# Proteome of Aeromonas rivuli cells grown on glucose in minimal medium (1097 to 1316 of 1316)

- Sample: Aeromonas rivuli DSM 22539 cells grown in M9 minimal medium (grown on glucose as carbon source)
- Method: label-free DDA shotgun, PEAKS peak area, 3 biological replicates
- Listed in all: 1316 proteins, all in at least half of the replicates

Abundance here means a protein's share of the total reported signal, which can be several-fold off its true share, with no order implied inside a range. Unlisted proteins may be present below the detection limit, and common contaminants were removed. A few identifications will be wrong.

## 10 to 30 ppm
- WP_005901758.1 (DeoR/GlpR family transcriptional regulator)
- WP_005905686.1 (hypothetical protein)
- WP_042039524.1 (dTDP-glucose 4 6-dehydratase)
- WP_042039601.1 (cytosine deaminase)
- WP_042039608.1 (thiamine ABC transporter ATP-binding protein)
- WP_042039870.1 (SDR family oxidoreductase)
- WP_042039908.1 (16S rRNA (cytosine(967)-C(5))-methyltransferase RsmB)
- WP_042039909.1 (methionyl-tRNA formyltransferase)
- WP_042039922.1 (cytochrome c4)
- WP_042039978.1 (o-succinylbenzoate synthase)
- WP_042040225.1 (asparaginase)
- WP_042040331.1 (YfbU family protein)
- WP_042040363.1 (mechanosensitive channel MscK)
- WP_042040384.1 (exopolysaccharide biosynthesis protein)
- WP_042040573.1 (universal stress protein)
- WP_042040739.1 (patatin-like phospholipase family protein)
- WP_042040776.1 (NADPH-dependent 7-cyano-7-deazaguanine reductase QueF)
- WP_042040884.1 (response regulator)
- WP_042040903.1 (CNNM family magnesium/cobalt transport protein CorC)
- WP_042040927.1 (TldD/PmbA family protein)
- WP_042040961.1
- WP_042040995.1 (DUF945 family protein)
- WP_042041063.1 (glutaminase B)
- WP_042041213.1 (guanylate kinase)
- WP_042041295.1 (acetate--CoA ligase)
- WP_042041302.1 (riboflavin synthase)
- WP_042041310.1 (ABC transporter permease)
- WP_042041353.1 (ketoacyl-ACP synthase III)
- WP_042041572.1 (Holliday junction branch migration DNA helicase RuvB)
- WP_042041579.1 (enoyl-CoA hydratase-related protein)
- WP_042041596.1 (peroxide stress protein YaaA)
- WP_042041682.1 (hypothetical protein)
- WP_042041705.1 (energy transducer TonB)
- WP_042041808.1 (UDP-N-acetylmuramate--L-alanine ligase)
- WP_042042064.1 (DUF853 family protein)
- WP_042042084.1 (UDP-2 3-diacylglucosamine diphosphatase)
- WP_042042338.1 (hexitol phosphatase HxpB)
- WP_042042374.1 (pyrimidine 5'-nucleotidase)
- WP_042042497.1 (phosphate acyltransferase PlsX)
- WP_042042616.1 (peptidoglycan editing factor PgeF)
- WP_042042770.1 (nucleoid occlusion factor SlmA)
- WP_042042826.1 (acetyl-CoA C-acyltransferase FadI)
- WP_042042870.1 (aspartate:alanine antiporter)
- WP_042042886.1 (phage shock protein operon transcriptional activator)
- WP_042042890.1 (ATP-binding cassette domain-containing protein)
- WP_042043145.1 (methyl-accepting chemotaxis protein)
- WP_042043177.1 (chromosome partition protein MukF)
- WP_042043263.1 (lipoprotein)
- WP_042043271.1 (50S ribosomal protein L3 N(5)-glutamine methyltransferase)
- WP_042043378.1 (alpha/beta hydrolase)
- WP_042043442.1 (glycerol-3-phosphate dehydrogenase)
- WP_042043539.1 (flagellin)
- WP_042043541.1 (flagellin)
- WP_042043684.1 (NADH-quinone oxidoreductase subunit NuoF)
- WP_042043696.1 (TPM domain-containing protein)
- WP_042043801.1 (maleylacetoacetate isomerase)
- WP_042043935.1 (TetR/AcrR family transcriptional regulator)
- WP_042043951.1 (ATP-binding cassette domain-containing protein)
- WP_042044029.1 (LuxR family transcriptional regulator)
- WP_042044201.1 (transcriptional activator NhaR)
- WP_042044236.1 (alkaline phosphatase family protein)
- WP_042044305.1 (GspF family T2SS innner membrane protein variant ExeF)
- WP_042044325.1 (sodium:proton antiporter)
- WP_042044370.1 (exodeoxyribonuclease V subunit gamma)
- WP_052448278.1 (bifunctional 2' 3'-cyclic-nucleotide 2'-phosphodiesterase/3'-nucleotidase)
- WP_157014027.1 (MacB family efflux pump subunit)
- WP_198135239.1 (amino acid ABC transporter ATP-binding protein)
- WP_224430431.1 (endolytic transglycosylase MltG)
- WP_224430443.1 (class 1 fructose-bisphosphatase)
- WP_224430528.1 (bifunctional diguanylate cyclase/phosphodiesterase)
- WP_224430553.1 (type VI secretion system tip protein VgrG)
- WP_224430584.1 (DUF748 domain-containing protein)
- WP_224430735.1 (flagellin)
- WP_224430736.1 (flagellin)
- WP_224430778.1 (DUF4823 domain-containing protein)
- WP_224430909.1 (30S ribosomal protein S12 methylthiotransferase RimO)
- WP_224430915.1 (VCBS domain-containing protein)
- WP_224431045.1 (NADPH-dependent 7-cyano-7-deazaguanine reductase QueF)
- WP_224431088.1 (arginine N-succinyltransferase)
- WP_224431094.1 (TRAP transporter substrate-binding protein)
- WP_224431244.1 (hypothetical protein)
- WP_224431400.1 (PepSY domain-containing protein)
- WP_224431475.1 (c-type cytochrome)
- WP_224431553.1 (glycerol-3-phosphate 1-O-acyltransferase PlsB)
- WP_224431605.1 (fatty acid oxidation complex subunit alpha FadB)
- WP_224431708.1 (porin OmpA)
- WP_224431711.1 (SDR family oxidoreductase)
- WP_224431714.1 (S-formylglutathione hydrolase)
- WP_224431745.1 (Sua5/YciO/YrdC/YwlC family protein)
- WP_224431827.1 (methionine synthase)
- WP_224431844.1 (o-succinylbenzoate synthase)
- WP_224431856.1 (thiazole synthase)
- WP_224431922.1 (UDP-N-acetylmuramoyl-L-alanyl-D-glutamate--2 6-diaminopimelate ligase)
- WP_224431966.1 (glucose-1-phosphate adenylyltransferase)
- WP_224432014.1 (valine--tRNA ligase)
- WP_224432025.1 (DUF2950 domain-containing protein)
- WP_224432048.1 (enoyl-CoA hydratase-related protein)
- WP_224432103.1 (pantoate--beta-alanine ligase)
- WP_224432132.1 (ABC transporter ATP-binding protein)
- WP_224432313.1 (triose-phosphate isomerase)
- WP_224432412.1 (PTS N N'-diacetylchitobiose transporter subunit IIA)
- WP_224432413.1 (PTS sugar transporter subunit IIB)
- WP_224432506.1 (YdcF family protein)
- WP_224432526.1 (anthranilate phosphoribosyltransferase)
- WP_224432612.1 (homocysteine S-methyltransferase family protein)
- WP_224432681.1 (tRNA guanosine(34) transglycosylase Tgt)
- WP_224432708.1 (cell division protein DedD)
- WP_224432717.1 (maleylacetoacetate isomerase)
- WP_224432776.1 (outer membrane protein transport protein)
- WP_224432830.1 (pyrimidine 5'-nucleotidase)
- WP_224432997.1 (lipoprotein)
- WP_224433012.1 (M48 family metalloprotease)

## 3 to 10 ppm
- WP_042039616.1 (2-isopropylmalate synthase)
- WP_042039662.1 (malate synthase A)
- WP_042039669.1 (phosphoribosylglycinamide formyltransferase)
- WP_042039835.1 (D-glycero-beta-D-manno-heptose 1 7-bisphosphate 7-phosphatase)
- WP_042039860.1 (acetolactate synthase 2 catalytic subunit)
- WP_042039875.1 (S-(hydroxymethyl)glutathione dehydrogenase/class III alcohol dehydrogenase)
- WP_042039881.1 (DNA helicase II)
- WP_042039897.1 (aspartate aminotransferase family protein)
- WP_042039938.1 (sensor histidine kinase)
- WP_042040063.1 (HTH-type transcriptional repressor FabR)
- WP_042040147.1 (aromatic amino acid ammonia-lyase)
- WP_042040340.1 (FtsX-like permease family protein)
- WP_042040701.1 (formyltetrahydrofolate deformylase)
- WP_042040919.1 (lipoyl synthase)
- WP_042041104.1 (UDP-N-acetylmuramate:L-alanyl-gamma-D-glutamyl-meso-diaminopimelate ligase)
- WP_042041274.1 (aminotransferase class V-fold PLP-dependent enzyme)
- WP_042041297.1 (molecular chaperone TorD)
- WP_042041301.1 (bifunctional diaminohydroxyphosphoribosylaminopyrimidine deaminase/5-amino-6-(5-phosphoribosylamino)uracil reductase RibD)
- WP_042041323.1 (ribosome maturation factor RimP)
- WP_042041334.1 (methyl-accepting chemotaxis protein)
- WP_042041732.1 (late competence development ComFB family protein)
- WP_042041746.1 (PTS trehalose transporter subunit IIBC)
- WP_042041812.1 (UDP-N-acetylmuramoyl-tripeptide--D-alanyl-D-alanine ligase)
- WP_042041815.1 (penicillin-binding transpeptidase domain-containing protein)
- WP_042041819.1 (16S rRNA (cytosine(1402)-N(4))-methyltransferase RsmH)
- WP_042041906.1 (PTS IIA-like nitrogen regulatory protein PtsN)
- WP_042041910.1 (lipopolysaccharide transport periplasmic protein LptA)
- WP_042041913.1 (phospholipid ABC transporter ATP-binding protein MlaF)
- WP_042041921.1 (metalloprotease PmbA)
- WP_042041971.1 (protein-disulfide reductase DsbD)
- WP_042042020.1 (ABC transporter substrate-binding protein)
- WP_042042120.1 (DUF748 domain-containing protein)
- WP_042042178.1 (amino-acid N-acetyltransferase)
- WP_042042238.1 (ribonuclease T)
- WP_042042402.1 (YeaH/YhbH family protein)
- WP_042042458.1 (bifunctional 23S rRNA (guanine(2069)-N(7))-methyltransferase RlmK/23S rRNA (guanine(2445)-N(2))-methyltransferase RlmL)
- WP_042042478.1 (MlaD family protein)
- WP_042042566.1 (SPOR domain-containing protein)
- WP_042042619.1 (c-type cytochrome)
- WP_042042630.1 (D-aminoacyl-tRNA deacylase)
- WP_042042889.1 (ABC transporter permease subunit)
- WP_042042941.1 (adenosylmethionine--8-amino-7-oxononanoate transaminase)
- WP_042042975.1 (two-component sensor histidine kinase BarA)
- WP_042042985.1 (2-C-methyl-D-erythritol 2 4-cyclodiphosphate synthase)
- WP_042042988.1 (protein-L-isoaspartate(D-aspartate) O-methyltransferase)
- WP_042043139.1 (recombination mediator RecR)
- WP_042043172.1 (hydrolase)
- WP_042043323.1 (chemotaxis protein CheV)
- WP_042043341.1 (exopolyphosphatase)
- WP_042043387.1 (methyl-accepting chemotaxis protein)
- WP_042043665.1 (vitamin B12 ABC transporter permease BtuC)
- WP_042043731.1 (tRNA preQ1(34) S-adenosylmethionine ribosyltransferase-isomerase QueA)
- WP_042043745.1 (IscS subfamily cysteine desulfurase)
- WP_042043762.1 (flavodoxin-dependent (E)-4-hydroxy-3-methylbut-2-enyl-diphosphate synthase)
- WP_042044026.1 (DeoR family transcriptional regulator)
- WP_042044211.1 (signal recognition particle protein)
- WP_042044293.1 (3'(2') 5'-bisphosphate nucleotidase CysQ)
- WP_224430435.1 (phosphate acyltransferase PlsX)
- WP_224430488.1 (1-(5-phosphoribosyl)-5-[(5-phosphoribosylamino)methylideneamino]imidazole-4-carboxamide isomerase)
- WP_224430704.1 (2-isopropylmalate synthase)
- WP_224430737.1 (tRNA 4-thiouridine(8) synthase ThiI)
- WP_224430793.1 (outer membrane protein transport protein)
- WP_224430795.1 (arylsulfatase)
- WP_224430826.1 (chemotaxis protein CheV)
- WP_224430894.1 (chemotaxis response regulator protein-glutamate methylesterase)
- WP_224430948.1 (MurR/RpiR family transcriptional regulator)
- WP_224431064.1 (anhydro-N-acetylmuramic acid kinase)
- WP_224431098.1 (type IV pilus secretin PilQ family protein)
- WP_224431199.1 (PilZ domain-containing protein)
- WP_224431283.1 (insulinase family protein)
- WP_224431328.1 (alkaline phosphatase family protein)
- WP_224431507.1 (SPOR domain-containing protein)
- WP_224431530.1 (maltodextrin glucosidase)
- WP_224431772.1 (D-glycero-beta-D-manno-heptose 1 7-bisphosphate 7-phosphatase)
- WP_224431775.1 (monovalent cation:proton antiporter-2 (CPA2) family protein)
- WP_224431828.1 (RimK family alpha-L-glutamate ligase)
- WP_224431882.1 (extracellular solute-binding protein)
- WP_224431924.1 (UDP-N-acetylmuramoyl-L-alanine--D-glutamate ligase)
- WP_224431933.1 (carboxylating nicotinate-nucleotide diphosphorylase)
- WP_224432109.1 (glutamate-1-semialdehyde 2 1-aminomutase)
- WP_224432141.1 (short chain dehydrogenase)
- WP_224432234.1 (MMPL family transporter)
- WP_224432653.1 (NADH-quinone oxidoreductase subunit NuoG)
- WP_224432667.1 (cupin domain-containing protein)
- WP_224432791.1 (aminodeoxychorismate synthase component I)
- WP_224432861.1 (molybdopterin-dependent oxidoreductase)
- WP_224432873.1 (hypothetical protein)
- WP_224432923.1 (penicillin-binding protein activator LpoB)
- WP_224432942.1 (pyridoxal-dependent decarboxylase)
- WP_232301981.1 (GGDEF domain-containing protein)

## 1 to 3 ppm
- WP_042039507.1 (fructose-specific PTS transporter subunit EIIC)
- WP_042039726.1 (N-acetylglucosamine-6-phosphate deacetylase)
- WP_042039836.1 (acetate--CoA ligase family protein)
- WP_042040249.1 (NADPH-dependent 2 4-dienoyl-CoA reductase)
- WP_042041169.1 (D-hexose-6-phosphate mutarotase)
- WP_042041487.1 (N-succinylarginine dihydrolase)
- WP_042041978.1 (phosphoglycerate kinase)
- WP_042042724.1 (DNA polymerase I)
- WP_042043245.1 (MbcA/ParS/Xre antitoxin family protein)
- WP_224430511.1 (pirin family protein)
- WP_224430597.1 (ROK family transcriptional regulator)
- WP_224430830.1 (peptide ABC transporter substrate-binding protein)
- WP_224431691.1 (acetate--CoA ligase family protein)
- WP_224431754.1 (HAMP domain-containing histidine kinase)
- WP_224432057.1 (D-hexose-6-phosphate mutarotase)
- WP_224432371.1 (outer membrane beta-barrel protein)
- WP_224432727.1 (lipopolysaccharide assembly protein LapB)

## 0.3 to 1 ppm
- WP_042043473.1 (TlpA family protein disulfide reductase)